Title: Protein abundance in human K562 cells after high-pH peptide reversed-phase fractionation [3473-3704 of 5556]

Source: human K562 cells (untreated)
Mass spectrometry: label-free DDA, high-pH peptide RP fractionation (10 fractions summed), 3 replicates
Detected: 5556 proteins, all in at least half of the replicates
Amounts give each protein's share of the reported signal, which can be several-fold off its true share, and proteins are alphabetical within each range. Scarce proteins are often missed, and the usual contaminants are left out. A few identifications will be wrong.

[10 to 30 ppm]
Gene,Accession,Description
ADD3,Q9UEY8,Gamma-adducin
ADISSP,Q9GZN8,Adipose-secreted signaling protein
AGAP3,Q96P47,"Arf-GAP with GTPase, ANK repeat and PH domain-containing protein 3"
AP1S1,P61966,AP-1 complex subunit sigma-1A
APOBR,Q0VD83,Apolipoprotein B receptor
ARHGAP5,Q13017,Rho GTPase-activating protein 5
ARL2,P36404,ADP-ribosylation factor-like protein 2
ARMC10,Q8N2F6,Armadillo repeat-containing protein 10
ASF1B,Q9NVP2,Histone chaperone ASF1B
ATAD2B,Q9ULI0,ATPase family AAA domain-containing protein 2B
ATL3,Q6DD88,Atlastin-3
AURKA,O14965,Aurora kinase A
BAZ2A,Q9UIF9,Bromodomain adjacent to zinc finger domain protein 2A
BCL7C,Q8WUZ0,B-cell CLL/lymphoma 7 protein family member C
BET1L,Q9NYM9,BET1-like protein
BIRC5,O15392,Baculoviral IAP repeat-containing protein 5
BPNT2,Q9NX62,"Golgi-resident adenosine 3',5'-bisphosphate 3'-phosphatase"
BRD7,Q9NPI1,Bromodomain-containing protein 7
BRWD1,Q9NSI6,Bromodomain and WD repeat-containing protein 1
BUD13,Q9BRD0,BUD13 homolog
C1D,Q13901,Nuclear nucleic acid-binding protein C1D
CCDC25,Q86WR0,Coiled-coil domain-containing protein 25
CCDC88A,Q3V6T2,Girdin
CCDC9,Q9Y3X0,Coiled-coil domain-containing protein 9
CDC20,Q12834,Cell division cycle protein 20 homolog
CDIN1,Q9Y2V0,CDAN1-interacting nuclease 1
CDK13,Q14004,Cyclin-dependent kinase 13
CDK4,P11802,Cyclin-dependent kinase 4
CENPC,Q03188,Centromere protein C
CEPT1,Q9Y6K0,Choline/ethanolaminephosphotransferase 1
CETN2,P41208,Centrin-2
CFDP1,Q9UEE9,Craniofacial development protein 1
CHMP4A,Q9BY43,Charged multivesicular body protein 4a
CHP1,Q99653,Calcineurin B homologous protein 1
CIT,O14578,Citron Rho-interacting kinase
CNNM3,Q8NE01,Metal transporter CNNM3
COG5,Q9UP83,Conserved oligomeric Golgi complex subunit 5
COMMD8,Q9NX08,COMM domain-containing protein 8
CPT2,P23786,"Carnitine O-palmitoyltransferase 2, mitochondrial"
CSRP1,P21291,Cysteine and glycine-rich protein 1
CSTF2T,Q9H0L4,Cleavage stimulation factor subunit 2 tau variant
CTCF,P49711,Transcriptional repressor CTCF
CTDSPL2,Q05D32,CTD small phosphatase-like protein 2
DCAF8,Q5TAQ9,DDB1- and CUL4-associated factor 8
DCP1A,Q9NPI6,mRNA-decapping enzyme 1A
DCTN6,O00399,Dynactin subunit 6
DDX28,Q9NUL7,Probable ATP-dependent RNA helicase DDX28
DHX33,Q9H6R0,ATP-dependent RNA helicase DHX33
DIDO1,Q9BTC0,Death-inducer obliterator 1
DNAJC10,Q8IXB1,DnaJ homolog subfamily C member 10
DNAJC17,Q9NVM6,DnaJ homolog subfamily C member 17
DNAJC21,Q5F1R6,DnaJ homolog subfamily C member 21
DNM1,Q05193,Dynamin-1
DOT1L,Q8TEK3,"Histone-lysine N-methyltransferase, H3 lysine-79 specific"
DPM1,O60762,Dolichol-phosphate mannosyltransferase subunit 1
DRAP1,Q14919,Dr1-associated corepressor
DUSP3,P51452,Dual specificity protein phosphatase 3
DYNLT1,P63172,Dynein light chain Tctex-type 1
DYRK1A,Q13627,Dual specificity tyrosine-phosphorylation-regulated kinase 1A
EFR3A,Q14156,Protein EFR3 homolog A
EIF4EBP1,Q13541,Eukaryotic translation initiation factor 4E-binding protein 1
ERAL1,O75616,"GTPase Era, mitochondrial"
EXOC5,O00471,Exocyst complex component 5
FADS1,O60427,Acyl-CoA (8-3)-desaturase
FAM32A,Q9Y421,Protein FAM32A
FAM76B,Q5HYJ3,Protein FAM76B
FAM83D,Q9H4H8,Protein FAM83D
FBXO22,Q8NEZ5,F-box only protein 22
FBXO6,Q9NRD1,F-box only protein 6
FIRRM,Q9NSG2,FIGNL1-interacting regulator of recombination and mitosis
FKBP15,Q5T1M5,FK506-binding protein 15
FMR1,Q06787,Fragile X messenger ribonucleoprotein 1
FSAF1,Q8NDD1,40S small subunit processome assembly factor 1
FTSJ1,Q9UET6,tRNA (cytidine(32)/guanosine(34)-2'-O)-methyltransferase
GEMIN8,Q9NWZ8,Gem-associated protein 8
GMDS,O60547,"GDP-mannose 4,6 dehydratase"
GMPPA,Q96IJ6,Mannose-1-phosphate guanylyltransferase regulatory subunit alpha
GNB1,P62873,Guanine nucleotide-binding protein G(I)/G(S)/G(T) subunit beta-1
GNS,P15586,N-acetylglucosamine-6-sulfatase
GOSR1,O95249,Golgi SNAP receptor complex member 1
GRIPAP1,Q4V328,GRIP1-associated protein 1
GTSE1,Q9NYZ3,G2 and S phase-expressed protein 1
HACD3,Q9P035,Very-long-chain (3R)-3-hydroxyacyl-CoA dehydratase 3
HAUS8,Q9BT25,HAUS augmin-like complex subunit 8
HDGFL3,Q9Y3E1,Hepatoma-derived growth factor-related protein 3
HECTD3,Q5T447,E3 ubiquitin-protein ligase HECTD3
HELLS,Q9NRZ9,Lymphoid-specific helicase
HELZ,P42694,Probable helicase with zinc finger domain
HGSNAT,Q68CP4,Heparan-alpha-glucosaminide N-acetyltransferase
HIKESHI,Q53FT3,Protein Hikeshi
HOXB4,P17483,Homeobox protein Hox-B4
IFITM3,Q01628,Interferon-induced transmembrane protein 3
INTS6,Q9UL03,Integrator complex subunit 6
ISCU,Q9H1K1,Iron-sulfur cluster assembly enzyme ISCU
ISOC2,Q96AB3,Isochorismatase domain-containing protein 2
KCTD10,Q9H3F6,BTB/POZ domain-containing adapter for CUL3-mediated RhoA degradation protein 3
KCTD3,Q9Y597,BTB/POZ domain-containing protein KCTD3
KDM1B,Q8NB78,Lysine-specific histone demethylase 2
KGD4,P82909,Alpha-ketoglutarate dehydrogenase component 4
KIAA2013,Q8IYS2,Uncharacterized protein KIAA2013
KIF13B,Q9NQT8,Kinesin-like protein KIF13B
KIF5A,Q12840,Kinesin heavy chain isoform 5A
KIN,O60870,DNA/RNA-binding protein KIN17
KNSTRN,Q9Y448,Small kinetochore-associated protein
LANCL2,Q9NS86,LanC-like protein 2
LDB1,Q86U70,LIM domain-binding protein 1
LIN54,Q6MZP7,Protein lin-54 homolog
LIN7C,Q9NUP9,Protein lin-7 homolog C
LRRC57,Q8N9N7,Leucine-rich repeat-containing protein 57
LSM1,O15116,U6 snRNA-associated Sm-like protein LSm1
MEAK7,Q6P9B6,MTOR-associated protein MEAK7
MED11,Q9P086,Mediator of RNA polymerase II transcription subunit 11
MGST1,P10620,Microsomal glutathione S-transferase 1
MLST8,Q9BVC4,Target of rapamycin complex subunit LST8
MRPL43,Q8N983,Large ribosomal subunit protein mL43
MRPL53,Q96EL3,Large ribosomal subunit protein mL53
MRPL55,Q7Z7F7,Large ribosomal subunit protein mL55
MRPL58,Q14197,Large ribosomal subunit protein mL62
MRPS15,P82914,Small ribosomal subunit protein uS15m
MRPS26,Q9BYN8,Small ribosomal subunit protein mS26
MRPS33,Q9Y291,Small ribosomal subunit protein mS33
MRRF,Q96E11,"Ribosome-recycling factor, mitochondrial"
MTCH1,Q9NZJ7,Mitochondrial carrier homolog 1
MTERF3,Q96E29,"Transcription termination factor 3, mitochondrial"
MTHFS,P49914,5-formyltetrahydrofolate cyclo-ligase
NACC1,Q96RE7,Nucleus accumbens-associated protein 1
NCBP3,Q53F19,Nuclear cap-binding protein subunit 3
NDUFAF1,Q9Y375,"Complex I intermediate-associated protein 30, mitochondrial"
NDUFAF3,Q9BU61,NADH dehydrogenase [ubiquinone] 1 alpha subcomplex assembly factor 3
NDUFB4,O95168,NADH dehydrogenase [ubiquinone] 1 beta subcomplex subunit 4
NDUFB6,O95139,NADH dehydrogenase [ubiquinone] 1 beta subcomplex subunit 6
NDUFC2,O95298,NADH dehydrogenase [ubiquinone] 1 subunit C2
NFU1,Q9UMS0,"NFU1 iron-sulfur cluster scaffold homolog, mitochondrial"
NISCH,Q9Y2I1,Nischarin
NME7,Q9Y5B8,Nucleoside diphosphate kinase homolog 7
NOP10,Q9NPE3,H/ACA ribonucleoprotein complex subunit 3
NSMCE2,Q96MF7,E3 SUMO-protein ligase NSE2
NSUN4,Q96CB9,5-cytosine rRNA methyltransferase NSUN4
NT5C2,P49902,Cytosolic purine 5'-nucleotidase
NT5C3A,Q9H0P0,Cytosolic 5'-nucleotidase 3A
NT5DC2,Q9H857,5'-nucleotidase domain-containing protein 2
NUP42,O15504,Nucleoporin NUP42
NUSAP1,Q9BXS6,Nucleolar and spindle-associated protein 1
OBSL1,O75147,Obscurin-like protein 1
OSBPL8,Q9BZF1,Oxysterol-binding protein-related protein 8
OTUD7B,Q6GQQ9,OTU domain-containing protein 7B
P3H1,Q32P28,Prolyl 3-hydroxylase 1
PASK,Q96RG2,PAS domain-containing serine/threonine-protein kinase
PBX2,P40425,Pre-B-cell leukemia transcription factor 2
PDCD7,Q8N8D1,Programmed cell death protein 7
PDCL,Q13371,Phosducin-like protein
PIEZO1,Q92508,Piezo-type mechanosensitive ion channel component 1
PIH1D1,Q9NWS0,PIH1 domain-containing protein 1
PIK3C3,Q8NEB9,Phosphatidylinositol 3-kinase catalytic subunit type 3
POLR2L,P62875,"DNA-directed RNA polymerases I, II, and III subunit RPABC5"
POU2F1,P14859,"POU domain, class 2, transcription factor 1"
PPP1R14A,Q96A00,Protein phosphatase 1 regulatory subunit 14A
PPP2R3C,Q969Q6,Serine/threonine-protein phosphatase 2A regulatory subunit B'' subunit gamma
PRKCI,P41743,Protein kinase C iota type
PRPSAP1,Q14558,Phosphoribosyl pyrophosphate synthase-associated protein 1
PRUNE1,Q86TP1,Exopolyphosphatase PRUNE1
RAB18,Q9NP72,Ras-related protein Rab-18
RAB22A,Q9UL26,Ras-related protein Rab-22A
RAB3IL1,Q8TBN0,Guanine nucleotide exchange factor for Rab-3A
RAD1,O60671,Cell cycle checkpoint protein RAD1
RAF1,P04049,RAF proto-oncogene serine/threonine-protein kinase
RB1,P06400,Retinoblastoma-associated protein
RBM34,P42696,RNA-binding protein 34
RERE,Q9P2R6,Arginine-glutamic acid dipeptide repeats protein
RICTOR,Q6R327,Rapamycin-insensitive companion of mTOR
RNASEH2B,Q5TBB1,Ribonuclease H2 subunit B
RNF123,Q5XPI4,E3 ubiquitin-protein ligase RNF123
RNF25,Q96BH1,E3 ubiquitin-protein ligase RNF25
RNPC3,Q96LT9,RNA-binding region-containing protein 3
RSRC1,Q96IZ7,Serine/Arginine-related protein 53
SATB2,Q9UPW6,DNA-binding protein SATB2
SCAMP2,O15127,Secretory carrier-associated membrane protein 2
SCPEP1,Q9HB40,Retinoid-inducible serine carboxypeptidase
SDHD,O14521,"Succinate dehydrogenase [ubiquinone] cytochrome b small subunit, mitochondrial"
SEC24D,O94855,Protein transport protein Sec24D
SELENOO,Q9BVL4,"Protein adenylyltransferase SelO, mitochondrial"
SEMA4C,Q9C0C4,Semaphorin-4C
SEPHS2,Q99611,"Selenide, water dikinase 2"
SIL1,Q9H173,Nucleotide exchange factor SIL1
SKI,P12755,Ski oncogene
SLC5A6,Q9Y289,Sodium-dependent multivitamin transporter
SMAD4,Q13485,Mothers against decapentaplegic homolog 4
SMG8,Q8ND04,Nonsense-mediated mRNA decay factor SMG8
SNF8,Q96H20,Vacuolar-sorting protein SNF8
SP1,P08047,Transcription factor Sp1
SSX1,Q16384,Protein SSX1
STAG1,Q8WVM7,Cohesin subunit SA-1
STK38,Q15208,Serine/threonine-protein kinase 38
TADA3,O75528,Transcriptional adapter 3
TAF7,Q15545,Transcription initiation factor TFIID subunit 7
TAMM41,Q96BW9,"Phosphatidate cytidylyltransferase, mitochondrial"
TBC1D4,O60343,TBC1 domain family member 4
TBC1D5,Q92609,TBC1 domain family member 5
TDRKH,Q9Y2W6,Tudor and KH domain-containing protein
TFAP4,Q01664,Transcription factor AP-4
THAP12,O43422,52 kDa repressor of the inhibitor of the protein kinase
TMEM242,Q9NWH2,Transmembrane protein 242
TMEM33,P57088,Transmembrane protein 33
TNFAIP2,Q03169,Tumor necrosis factor alpha-induced protein 2
TRAPPC10,P48553,Trafficking protein particle complex subunit 10
TRAPPC5,Q8IUR0,Trafficking protein particle complex subunit 5
TRAPPC8,Q9Y2L5,Trafficking protein particle complex subunit 8
TRIM4,Q9C037,E3 ubiquitin-protein ligase TRIM4
TRMT11,Q7Z4G4,tRNA (guanine(10)-N(2))-methyltransferase TRMT11
TSEN15,Q8WW01,tRNA-splicing endonuclease subunit Sen15
TSPO,P30536,Translocator protein
TST,Q16762,Thiosulfate sulfurtransferase
TTC5,Q8N0Z6,Tetratricopeptide repeat protein 5
UBL5,Q9BZL1,Ubiquitin-like protein 5
UBR1,Q8IWV7,E3 ubiquitin-protein ligase UBR1
UQCC1,Q9NVA1,Ubiquinol-cytochrome c reductase complex assembly factor 1
USP22,Q9UPT9,Ubiquitin carboxyl-terminal hydrolase 22
USP34,Q70CQ2,Ubiquitin carboxyl-terminal hydrolase 34
VPS25,Q9BRG1,Vacuolar protein-sorting-associated protein 25
VPS28,Q9UK41,Vacuolar protein sorting-associated protein 28 homolog
VPS50,Q96JG6,Syndetin
VPS52,Q8N1B4,Vacuolar protein sorting-associated protein 52 homolog
WASH2P,Q6VEQ5,WAS protein family homolog 2
WDFY1,Q8IWB7,WD repeat and FYVE domain-containing protein 1
WDR62,O43379,WD repeat-containing protein 62
WDR89,Q96FK6,WD repeat-containing protein 89
XIAP,P98170,E3 ubiquitin-protein ligase XIAP
XRN1,Q8IZH2,5'-3' exoribonuclease 1
YJU2,Q9BW85,Splicing factor YJU2
YY1,P25490,Transcriptional repressor protein YY1
ZCCHC17,Q9NP64,Zinc finger CCHC domain-containing protein 17
ZMIZ1,Q9ULJ6,Zinc finger MIZ domain-containing protein 1